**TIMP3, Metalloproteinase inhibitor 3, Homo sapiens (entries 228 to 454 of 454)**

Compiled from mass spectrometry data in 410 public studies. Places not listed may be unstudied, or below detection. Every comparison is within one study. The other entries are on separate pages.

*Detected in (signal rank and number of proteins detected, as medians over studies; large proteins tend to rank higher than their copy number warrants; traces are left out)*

  LX-2 cells — rank 4500 of 7300 (2 studies, 4400 to 4700)
  HUVEC — rank 4900 of 8500 (1 study)
  KCNR cells — rank 5000 of 8700 (1 study)
  blood outgrowth endothelial cells — rank 5000 of 8300 (1 study)
  TIG-3 cells — rank 4500 of 6700 (1 study)
  Calu-3 cells (Homo sapiens with Severe acute respiratory syndrome coronavirus 2) — rank 4800 of 7400 (1 study)
  urothelial cells — rank 4800 of 7500 (1 study)
  embryoid bodies — rank 5200 of 9000 (1 study)
  NCI-H1568 cells — rank 4700 of 7200 (1 study)
  medulloblastoma — rank 5100 of 8200 (1 study)
  medulloblastoma tumor — rank 5200 of 8300 (1 study)
  urothelial cells (Homo sapiens with BK polyomavirus) — rank 5000 of 7500 (1 study)
  iPSC-derived cardiomyocytes — rank 5400 of 8800 (2 studies, 3700 to 7000)
  embryonic stem cells — rank 5600 of 9000 (1 study)
  HMC3 cells — rank 5400 of 8200 (1 study)
  ovarian tumor — rank 5400 of 8100 (2 studies, 4700 to 6000)
  Flp-In T-REx 293 cells — rank 5500 of 8300 (1 study)
  D283 Med cells — rank 6000 of 9600 (1 study)
  iPSC-derived macrophages — rank 5900 of 9100 (1 study)
  SK-MEL-2 cells — rank 5600 of 8000 (1 study)
  kidney tubular epithelial cells — rank 6000 of 9200 (1 study)

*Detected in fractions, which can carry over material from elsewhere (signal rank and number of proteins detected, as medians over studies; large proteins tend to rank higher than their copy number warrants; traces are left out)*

  lung, extracellular vesicles — rank 22 of 1800 (1 study)
  T24 cells, extracellular matrix — rank 18 of 880 (1 study)
  lung, insoluble fraction — rank 31 of 1400 (1 study)
  lung, extracellular matrix — rank 18 of 320 (1 study)
  HPDE6-C7 cells, cell-derived extracellular matrix — rank 52 of 570 (1 study)
  lung scaffold, decellularized extracellular matrix — rank 59 of 480 (1 study)
  aortic valve, core matrisome extract — rank 79 of 740 (1 study)
  dermal fibroblasts, extracellular matrix — rank 110 of 1400 (1 study)
  ARPE-19 cells, early endosomes — rank 170 of 2600 (1 study)
  keratinocytes, integrin adhesion complexes — rank 140 of 1500 (1 study)
  J82 cells, extracellular matrix — rank 75 of 430 (1 study)
  RL95-2 cells, extracellular vesicles — rank 160 of 1400 (1 study)
  iPSC-derived cardiac fibroblast matrix, decellularized extracellular matrix — rank 320 of 5700 (1 study)
  ARPE-19 cells, extracellular vesicles — rank 200 of 1700 (1 study)
  keratinocytes, culture medium — rank 160 of 1200 (1 study)
  ARPE-19 cells, late endosomes — rank 240 of 2400 (1 study)
  IMR-90 cells, soluble fraction — rank 440 of 7100 (1 study)
  palmar fascia, decellularized extracellular matrix — rank 110 of 430 (1 study)
  brain microvessels, microvessels — rank 230 of 1600 (1 study)
  MDA-MB-231 cells, extracellular vesicles — rank 290 of 2100 (1 study)
  retinal pigment epithelium, mitochondria-enriched fraction — rank 490 of 4100 (1 study)
  iPSC-derived cardiomyocytes, culture medium — rank 300 of 1500 (1 study)
  kidney tubulointerstitium, extracellular matrix-enriched fraction — rank 330 of 1500 (1 study)
  adipose-derived mesenchymal stromal cells, culture medium — rank 530 of 3700 (2 studies, 95 to 960)
  glomerulus, extracellular matrix-enriched fraction — rank 290 of 1100 (1 study)
  blood plasma, depleted of abundant proteins — rank 540 of 3500 (2 studies, 380 to 700)
  vascular smooth muscle cells, extracellular vesicles — rank 570 of 3900 (1 study)
  MIHA cells, extracellular vesicles — rank 400 of 1800 (1 study)
  IMR-90 cells, insoluble fraction — rank 810 of 7300 (1 study)
  aorta, heparin cation exchange peak — rank 460 of 1900 (1 study)
  HEK293T cells, culture medium — rank 440 of 1600 (1 study)
  MDA-MB-231 cells, culture medium — rank 610 of 2800 (2 studies, 540 to 670)
  breast fibroblasts, extracellular vesicles — rank 500 of 1900 (1 study)
  trophectoderm stem cells, extracellular vesicles — rank 560 of 2300 (1 study)
  foreskin fibroblasts, nucleus — rank 810 of 4500 (1 study)
  skin, amyloid fibril extract — rank 540 of 1900 (1 study)
  3D bone model, culture medium — rank 650 of 2300 (1 study)
  retina, RIPA buffer extract — rank 1000 of 4600 (1 study)
  ASC52telo cells, extracellular vesicles — rank 950 of 3700 (1 study)
  fibroblasts, organelles (Homo sapiens with Murine respirovirus) — rank 1400 of 6700 (1 study)
  cerebral cortex, microvessels — rank 1300 of 6100 (1 study)
  retina, lysis buffer extract — rank 1200 of 4400 (1 study)
  engineered vascular tissue, ECM-enriched extract (guanidine) — rank 1700 of 7800 (1 study)
  fibroblasts, organelles — rank 1900 of 6700 (1 study)

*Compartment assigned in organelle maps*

  nucleus (UniProt gives secreted and extracellular space) — NCI-H727 cells
  dense cytosol (UniProt gives secreted and extracellular space) — MRC-5 cells
  plasma membrane — SGBS preadipocytes

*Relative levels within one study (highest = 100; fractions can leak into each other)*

  pleura cancer cell lines 100, skin cancer cell lines 65, urinary tract cancer cells 29, central nervous system cancer cell lines 24, down to endometrium cancer cell lines 7
  MDA-MB-157 cells 100, HCC38 cells 98, MCF7 cells 76, HCC1143 cells 63, down to T47D cells 27
  HCC1937 cells 100, MDA-MB-231 cells 82, BT-549 cells 44, MDA-MB-468 cells 39, down to HCC2157 cells 30
  hepatic stellate cells 100, liver sinusoidal endothelial cells 9
  foreskin fibroblasts 100, embryoid bodies 16, embryonic stem cells 13
  foreskin fibroblasts 100, embryoid bodies 21, embryonic stem cells 11
  SK-MEL-3 cells 100, RPMI-7951 cells 54, A375 cells 14, G-361 cells 13, down to SK-MEL-1 cells 5
  fractions of trophectoderm stem cells: extracellular vesicles 100, nanovesicles 32, whole 22
  stromal vascular fraction 100, white adipose tissue 44, adipocytes 17
  SNU-387 cells 100, HepG2 cells 77, Huh7 cells 24, Hep3B cells 13, down to PLC/PRF/5 cells 1
  SW1990 cells 100, HPAC cells 88, PANC-1 cells 12, Panc 10.05 cells 2, down to AsPC-1 cells 1
  SNU-387 cells 100, HepG2 cells 78, PH5CH-LTm cells 28, Huh7 cells 24, down to PLC/PRF/5 cells 1
  astrocytes 100, GIN8 cells 49, GIN28 cells 32
  astrocytes membranes 100, GIN8 cells membranes 69, GIN28 cells membranes 42
  KURAMOCHI cells 100, CaOV3 cells 92, NIH:OVCAR-3 cells 54, IGROV1 cells 44, down to OVSAHO cells 22
  gastric tumor stroma 100, gastric tumor tissue immune cells 13
  fractions of neural stem cells: nucleus 100, whole 47, cytosol 42
  fractions of aorta: heparin cation exchange peak 100, anion exchange late peak 23, whole extract 21
  fractions of MDA-MB-231 cells: small extracellular vesicles 100, motile vesicles 70, blebbisomes 47, large extracellular vesicles 46

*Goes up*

  ZDHHC9 knockdown vs control shRNA [human 143B osteosarcoma cells]: 3.5-fold (n=3)
  TYW2 knockout vs wild type [human A375 melanoma cells]: 2.6-fold (n=6)
  CR-1-31-B (10 nM, 36 h) vs DMSO [human A375 melanoma cells]: 3.3-fold (n=4)
  BRAF-inhibitor-resistant A375R vs parental A375, both DMSO-treated [BRAF-inhibitor-resistant human A375R melanoma cells selected with PLX4032 vs human A375 melanoma cells]: 4.9-fold (n=4)
  osteogenic induction for 14 days vs growth medium (day 0), mock control cells [human ASC/TERT1 adipose-derived mesenchymal stem cells carrying an empty vector]: 1.8-fold (n=3)
  active MSC-EV preparations vs platelet lysate EV control [extracellular vesicles from conditioned medium of human bone marrow mesenchymal stromal cells vs extracellular vesicles prepared from unconditioned platelet lysate-supplemented culture medium]: 8.2-fold (n=3)
  alpha variant SARS-CoV-2 (3 days) vs not infected [human Calu-3 lung adenocarcinoma cells]: 1.4-fold (n=3)
  ancestral SARS-CoV-2 (7 days) vs UV-inactivated ancestral virus [human Calu-3 lung adenocarcinoma cells]: 1.5-fold (n=3)
  ancestral SARS-CoV-2 (7 days) vs not infected [human Calu-3 lung adenocarcinoma cells]: 1.6-fold (n=3)
  alpha variant SARS-CoV-2 (7 days) vs not infected [human Calu-3 lung adenocarcinoma cells]: 2.2-fold (n=3)
  1% O2 vs 20% O2 for 7 days [primary human coronary artery endothelial cells cultured for 7 days]: quantified only in 1% O2 (n=5)
  LIN28B siRNA vs non-targeting control siRNA [human Daoy medulloblastoma cells]: 3.5-fold (n=3)
  conversion into adipocyte-like cells vs non-converted fibroblasts [normal human dermal fibroblasts cultured in vitro]: 4.1-fold (n=6)
  embryoid body differentiation vs undifferentiated stem cells [embryoid bodies differentiated from human HS980 embryonic stem cells vs human HS980 embryonic stem cells]: 1.8-fold (n=3)
  10 uM niclosamide vs DMSO [human foreskin fibroblasts (HFF)]: quantified only in Niclosamide 10 (n=3, technical repeats)
  differentiated glioma cells vs glioma stem-like cells [conditioned medium of patient-derived human glioblastoma cell lines MGG4, MGG6 and MGG8]: 21-fold (n=3)
  5 µM FRB56 vs untreated [patient-derived GNS166 glioma stem cells cultured as adherent neural stem cell cultures]: 1.5-fold (n=4)
  TGFB1 (10 ng/mL, 48 h) vs untreated [human HCCLM3 hepatocellular carcinoma cells]: 1.6-fold (n=3)
  ATTR amyloidosis vs AL amyloidosis [formalin-fixed paraffin-embedded endomyocardial biopsies from human heart]: 2.5-fold (n=28)
  hypoxia (1% O2, 1 week) vs normoxia (21% O2) [human HEK293 wild-type cells]: 3-fold (n=3)
  simvastatin (25 µM, 48 h) vs vehicle control [human HepG2 cells]: quantified only in simvastatin (n=3, technical repeats)
  MG132 (from 2 h after infection) vs no MG132, in vaccinia virus infection at 12 h [human HFFF-TERT fibroblasts]: 1.3-fold (n=3)
  vaccinia virus infection (18 h) vs mock [human HFFF-TERT fibroblasts, cell-surface glycoprotein enrichment]: 2.4-fold (n=2)
  10 mM FAC vs untreated [human Huh7 hepatoma cells]: 2.2-fold (n=4)
  1 mM FAC with copper vs untreated [human Huh7 hepatoma cells]: 1.7-fold (n=4)
  10 mM FAC with copper vs untreated [human Huh7 hepatoma cells]: 1.9-fold (n=4)
  Inflachromene (5 days) vs untreated [proliferative early-passage human IMR90 lung fibroblasts]: 1.8-fold (n=3)
  serum starvation (0.01% FBS, 1 day) vs complete medium [proliferative early-passage human IMR90 lung fibroblasts]: 2.2-fold (n=3)
  induced hepatocytes vs iPSCs, both control [induced hepatocytes differentiated from human iPSCs in culture vs human induced pluripotent stem cells]: quantified only in iHep control (n=5)
  ATG12 knockout vs wild type [human H9 embryonic stem cell-derived induced neurons at day 20 of differentiation]: 1.3-fold (n=4)
  aneurysm tissue without thrombus vs control aorta [infrarenal abdominal aorta tissue from human adults]: 4.8-fold (n=5)
  day 60 vs day 5 of maturation, wild type [human iPSC-derived cardiomyocytes]: 59-fold (n=3)
  day 60 vs day 5 of maturation, cTnC D65A mutant [human iPSC-derived cardiomyocytes]: 200-fold (n=3)
  day 17 of differentiation vs day 0 [human induced pluripotent stem cells differentiated into keratinocytes in culture]: 3.2-fold (n=5)
  day 13 of differentiation vs day 0 iPSCs [human Ff-I01 iPSCs differentiated into hepatocyte-like cells in 2D culture]: 9.8-fold (n=3)
  day 17 of differentiation vs day 0 iPSCs [human Ff-I01 iPSCs differentiated into hepatocyte-like cells in 2D culture]: 6.9-fold (n=2)
  day 21 of differentiation vs day 0 iPSCs [human Ff-I01 iPSCs differentiated into hepatocyte-like cells in 2D culture]: 8.6-fold (n=3)
  pitavastatin (24 h) vs DMSO, in BRAF-inhibitor resistant cells [human K029A melanoma cells]: 2.5-fold (n=3)
  chronic BRAF-inhibitor resistant vs parental, both DMSO-treated [human K029A melanoma cells]: 4.6-fold (n=3)
  ATP6V1E1 knockdown vs non-targeting control [lysosomes isolated by Lyso-IP from human K562 CRISPRi cells (total lysosomal extract)]: 6.4-fold (n=3)
  imatinib-resistant ImR vs parental K562, both drug-free [human K562 chronic myeloid leukemia cells and their imatinib-resistant derivative ImR]: 3.7-fold (n=4)
  TGFb vs serum-free medium alone [human LX2 hepatic stellate cells]: 1.6-fold (n=3)
  TGF-β1 vs untreated [human LX-2 hepatic stellate cell line lysates]: 1.9-fold (n=6)
  TGF-β1 vs untreated [conditioned medium of human LX-2 hepatic stellate cell line]: 1.6-fold (n=4)
  miR-200c knockout vs wild type, both treated with 5 µM doxorubicin for 6 h [human MCF7 breast cancer cells]: quantified only in miR-200c KO (n=3)
  PLXNB2 siRNA knockdown vs control siRNA, both as clusters [human MDA-MB-231 breast cancer cells]: 2.2-fold (n=3)
  palbociclib (7 days) vs DMSO, in serum-containing medium [human MDA-MB-231 breast cancer cells]: 3.3-fold (n=2)
  palbociclib (7 days) vs DMSO, serum-free medium for the last 24 h [human MDA-MB-231 breast cancer cells]: 1.9-fold (n=3)
  palbociclib (7 days) vs DMSO [serum-free culture medium of human MDA-MB-231 breast cancer cells]: 2.1-fold (n=3)
  wild-type FLI1 overexpression vs empty vector [human MEG-01 megakaryoblastic cells]: 3.8-fold (n=4)
  doxycycline-induced EWSR1-FLI1 knockdown vs untreated [human MHH-ES-1 Ewing sarcoma cells with doxycycline-inducible EWSR1-FLI1 shRNA]: 2-fold (n=3)
  TGFb1 (20 ng/ml, 5 h) vs untreated, both with control siRNA [conditioned medium of immortalized Duchenne muscular dystrophy human myotubes]: 13-fold (n=3)
  TGFb1 (20 ng/ml, 5 h) vs untreated, both with SETDB1 knockdown [conditioned medium of immortalized Duchenne muscular dystrophy human myotubes]: 7-fold (n=3)
  day 18 vs day 0 of neuronal induction, 2D culture [human ReNcell neural stem cells differentiated into neurons]: 1.8-fold (n=2)
  day 3 vs day 0 of neuronal induction, 3D culture [human ReNcell neural stem cells differentiated into neurons]: 1.9-fold (n=2)
  day 8 vs day 0 of neuronal induction, 3D culture [human ReNcell neural stem cells differentiated into neurons]: 2.5-fold (n=2)
  day 18 vs day 0 of neuronal induction, 3D culture [human ReNcell neural stem cells differentiated into neurons]: 4-fold (n=2)
  differentiated vs undifferentiated, wild type [human SH-SY5Y neuroblastoma cells]: quantified only in Diff WT (n=3)
  FT671 vs DMSO, undifferentiated [human SH-SY5Y neuroblastoma cells]: quantified only in Undiff FT671 (n=3)
  MZ1-resistant vs parental [human SUM159 breast cancer cells]: 1.9-fold (n=4)
  day 90 vs day 60 [intact dorsal forebrain-enriched telencephalic organoids grown from human H9 embryonic stem cells]: 1.3-fold (n=3)
  MVA infection (12 h) vs mock-infected (12 h) [PMA-differentiated human THP-1 macrophages]: 2.5-fold (n=2)
  MVA infection with cytosine arabinoside (12 h) vs mock-infected (12 h) [PMA-differentiated human THP-1 macrophages]: 2.5-fold (n=2)
  PMA-differentiated M0 macrophages vs undifferentiated THP-1 monocytes [PMA-differentiated human THP-1 macrophages vs human THP-1 cells]: quantified only in M0 (n=3)
  chloroquine vs untreated [small extracellular vesicles from human triple-negative breast cancer cells]: 1.9-fold (n=3)

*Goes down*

  22Rv1 prostate cancer cells vs benign RWPE-1 cells, both in MEM [human 22Rv1 prostate cancer cells vs human RWPE-1 benign prostate epithelial cells]: quantified only in RWPE-1 MEM (n=3)
  CR-1-31-B (10 nM, 36 h) vs DMSO [BRAF-inhibitor-resistant human A375R melanoma cells selected with PLX4032]: 2.3-fold (n=4)
  gefitinib (48 h) vs untreated, both with control siRNA [human A431 epidermoid carcinoma cells]: 1.6-fold (n=3)
  gefitinib (24 h) vs untreated, both with BCL6 siRNA [human A431 epidermoid carcinoma cells]: 1.5-fold (n=3)
  gefitinib (48 h) vs untreated, both with BCL6 siRNA [human A431 epidermoid carcinoma cells]: 1.6-fold (n=3)
  adrenocortical tumour vs normal adrenal tissue [adrenal gland tissue from children]: 2.1-fold (n=32)
  CHIR99021 vs untreated [concentrated conditioned medium of human bone marrow-derived multipotent stromal cells cultured in serum-free medium]: 1.5-fold (n=4)
  CHIR99021 plus IFN-gamma vs untreated [concentrated conditioned medium of human bone marrow-derived multipotent stromal cells cultured in serum-free medium]: 1.6-fold (n=4)
  adipogenic differentiation (14 days) vs undifferentiated [human bone marrow-derived mesenchymal stromal cells expanded in culture]: 3.1-fold (n=5)
  hESC-macrophage engraftment vs no macrophages, day 3 [engineered cardiac microtissues from human embryonic stem cell-derived cardiomyocytes and fibroblasts]: 1.6-fold (n=7)
  hESC-macrophage engraftment vs no macrophages, day 14 [engineered cardiac microtissues from human embryonic stem cell-derived cardiomyocytes and fibroblasts]: 1.7-fold (n=9)
  DTT vs untreated [human dermal fibroblasts]: 4-fold (n=3)
  DTT vs no DTT, both with PDGF [human dermal fibroblasts]: 4.2-fold (n=3)
  3D bioreactor vs 2D plate culture, supermeres [conditioned medium of human DiFi colorectal cancer cells]: quantified only in Supermere 2D (n=3)
  neoplastic parenchyma vs histologically healthy acinar parenchyma [microdissected parenchymal regions of pancreas from pancreatic ductal adenocarcinoma patients]: 3.7-fold (n=9)
  HSV-1 RF (3 h) vs mock [cytoplasmic fraction of primary human foreskin fibroblasts]: 1.8-fold (n=3)
  HSV-1 RF (3 h) vs mock [nuclear fraction of primary human foreskin fibroblasts]: 1.6-fold (n=3)
  TSPAN2 overexpression vs CD63 overexpression [extracellular vesicles from human HEK-293T cells]: 1.7-fold (n=3)
  TSPAN3 overexpression vs CD63 overexpression [extracellular vesicles from human HEK-293T cells]: 1.7-fold (n=3)
  diclofenac plus interleukin-6 vs interleukin-6 alone [human HepG2 hepatoma cells]: 1.6-fold (n=3)
  iPSC 201B7 vs parental dermal fibroblasts [human induced pluripotent stem cells 201B7 vs human dermal fibroblasts HDF1388 in culture]: quantified only in Fibroblasts (n=3)
  passage 0 vs day 17 of differentiation [human induced pluripotent stem cells differentiated into keratinocytes in culture]: 1.6-fold (n=5)
  LPS (24 h) vs unstimulated [human iPSC-derived macrophages (KOLF2 line) differentiated in culture]: 4.5-fold (n=3)
  day 3 of neuronal differentiation vs undifferentiated iPSCs [human KOLF2.1J iPSCs differentiated into neurons in culture]: 2.5-fold (n=5)
  day 10 of neuronal differentiation vs undifferentiated iPSCs [human KOLF2.1J iPSCs differentiated into neurons in culture]: 2.6-fold (n=5)
  day 14 of neuronal differentiation vs undifferentiated iPSCs [human KOLF2.1J iPSCs differentiated into neurons in culture]: 3.5-fold (n=5)
  day 21 of neuronal differentiation vs undifferentiated iPSCs [human KOLF2.1J iPSCs differentiated into neurons in culture]: 4.5-fold (n=5)
  pitavastatin plus GGPP vs pitavastatin alone, in BRAF-inhibitor resistant cells [human K029A melanoma cells]: 3.4-fold (n=3)
  LNCaP prostate cancer cells vs benign RWPE-1 cells, both in MEM [human LNCaP prostate cancer cells vs human RWPE-1 benign prostate epithelial cells]: quantified only in RWPE-1 MEM (n=3)
  idiopathic pulmonary fibrosis vs control [lung tissue biopsies from adult patients]: 2.9-fold (n=11)
  idiopathic pulmonary fibrosis scaffold vs healthy scaffold [decellularized lung scaffolds (pre-existing proteins) repopulated with healthy primary human lung fibroblasts]: 12-fold (n=12)
  A-83-01 vs no inhibitor, both with TGFb [human LX2 hepatic stellate cells]: 1.8-fold (n=3)
  25% cell-free amniotic fluid vs none, both with TGFb [human LX2 hepatic stellate cells]: 2.5-fold (n=3)
  Melbourne Medium vs conventional DMEM, both in 2D culture [human MDA-MB-231 breast cancer cells]: 1.7-fold (n=4)
  IGF1 supplementation vs none, day 3 of differentiation [primary human myotubes differentiated in culture from skeletal muscle myoblasts in serum-free medium]: 6.9-fold (n=4)
  IGF1 supplementation vs none, day 5 of differentiation [primary human myotubes differentiated in culture from skeletal muscle myoblasts in serum-free medium]: 3.7-fold (n=4)
  IGF1 supplementation vs none, day 7 of differentiation [primary human myotubes differentiated in culture from skeletal muscle myoblasts in serum-free medium]: 2.3-fold (n=4)
  IFN-γ (24 h) vs no IFN-γ, both with negative control siRNA [human NCI-H1944 lung adenocarcinoma cells]: 1.8-fold (n=3)
  IFN-γ (48 h) vs no IFN-γ, both with negative control siRNA [human NCI-H1944 lung adenocarcinoma cells]: 1.8-fold (n=3)
  IFN-γ (24 h) vs no IFN-γ, both with PTP4A1 siRNA [human NCI-H1944 lung adenocarcinoma cells]: 1.5-fold (n=3)
  IFN-γ (48 h) vs no IFN-γ, both with PTP4A1 siRNA [human NCI-H1944 lung adenocarcinoma cells]: 1.6-fold (n=3)
  RMC-7977 (168 h) vs DMSO [human PANC-1 pancreatic cancer cells]: 1.8-fold (n=3)
  PC3 prostate cancer cells vs benign RWPE-1 cells, both in MEM [human PC3 prostate cancer cells vs human RWPE-1 benign prostate epithelial cells]: quantified only in RWPE-1 MEM (n=3)
  12 h after enzymatic dissociation vs undissociated monolayer [human induced pluripotent stem cell-derived retinal pigment epithelium monolayers]: 3.3-fold (n=3)
  48 h after enzymatic dissociation vs undissociated monolayer [human induced pluripotent stem cell-derived retinal pigment epithelium monolayers]: 3.5-fold (n=3)
  KSFM vs MEM culture medium in RWPE-1 cells [human RWPE-1 benign prostate epithelial cells]: 1.7-fold (n=3)
  10 µM TBBPS vs DMSO (4 days) [in vitro differentiated human SGBS adipocytes]: 2-fold (n=4)
  40 nM bis-HTE-dd-cGAMP for 18 h vs untreated [human THP-1 monocytic cells]: 1.6-fold (n=4)
  M1-like polarization (IFN-gamma + LPS) vs M0 macrophages [PMA-differentiated human THP-1 macrophages]: 2-fold (n=3)
  TBXT-inhibiting DARPin D4 vs control DARPin E3_5, both with non-targeting sgRNA [human UM-Chor1 chordoma cells expressing Cas9]: 2.5-fold (n=3)
  TBXT-inhibiting DARPin D4 vs control DARPin E3_5, both with IGFBP3 knockout [human UM-Chor1 chordoma cells expressing Cas9]: 3.4-fold (n=3)
  fibroid vs myometrium [uterine fibroid tissue from women undergoing surgery vs uterine myometrium tissue from women undergoing surgery for uterine fibroids]: 1.5-fold (n=39)

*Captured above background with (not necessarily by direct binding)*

  HA-EDEM2 pull-down vs empty vector pull-down [anti-HA pull-downs from human A375 melanoma cells]: 23-fold (n=3)
  SpCas9-Flag pull-down vs negative control pull-down [anti-FLAG pull-downs from human DU145 cells]: quantified only in SpCas9-Flag (n=3)
  anti-IGF2BP3 pull-down with RNase wash vs control IgG, DMSO vehicle [anti-IGF2BP3 or control IgG immunoprecipitates from human HCT116 cells]: 24-fold (n=3)
  EGFP-MAST1 truncation mast116 pull-down vs EGFP alone [GFP-Trap pull-downs from human HEK293 cells overexpressing EGFP-tagged constructs]: quantified only in MAST1 trunc 116 (n=3)

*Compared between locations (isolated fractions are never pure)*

  primary adipocytes vs stromal vascular fraction [Homo sapiens]: 5.8-fold lower (n=7)
  amniotic mesenchymal stem cell medium vs amniotic epithelial cell medium [Homo sapiens culture medium]: quantified only in hAEC medium (n=3)
  density fraction 7 (mitochondria-enriched EVs) vs fraction 4 (endo-lysosomal-enriched EVs) [extracellular vesicles isolated by density gradient from postmortem brain tissue of individuals with Alzheimer's disease]: 5.3-fold higher (n=8)
  cultured fibroblasts vs cultured keratinocytes [Homo sapiens]: quantified only in fibroblasts (n=5)
  fibroblastic foci vs IPF alveoli [laser-capture microdissected formalin-fixed lung tissue from humans]: 4-fold higher (n=12)
  foreskin fibroblasts vs H9 embryonic stem cells [Homo sapiens]: 7.6-fold higher (n=3)
  foreskin fibroblasts vs HS980 embryonic stem cells [Homo sapiens]: 8.8-fold higher (n=3)
  nuclear vs cytoplasmic fraction, mock-infected [Homo sapiens foreskin fibroblasts]: 4-fold higher (n=3)
  hepatic stellate cells vs hepatocytes [Homo sapiens]: quantified only in Stellate cells (n=3)
  HepG2 cells vs PH5CH hepatocytes [Homo sapiens]: 8.1-fold higher (n=3)
  KURAMOCHI vs OVSAHO cells [Homo sapiens]: 4.5-fold higher (n=6)
  KURAMOCHI vs NIHOVCAR3 cells [Homo sapiens]: 1.8-fold higher (n=6)
  blood vessels vs alveoli [laser-microdissected formalin-fixed paraffin-embedded lung sections from people with idiopathic pulmonary fibrosis]: 6.4-fold higher (n=3)
  nucleus vs whole cell input [human neural stem cells]: 1.9-fold higher (n=4)
  nucleus vs cytosol [human neural stem cells]: 2.1-fold higher (n=4)
  stroma vs tumor epithelium [Homo sapiens]: 2.9-fold higher (n=15)
  SCC-25 cells vs HSC-6 cells [Homo sapiens]: 2.1-fold higher (n=3)
  extracellular vesicles vs whole cell lysate [Homo sapiens trophectoderm stem cells]: 3.9-fold higher (n=6)
  whole adipose tissue vs stromal vascular fraction [Homo sapiens]: 2.3-fold lower (n=7)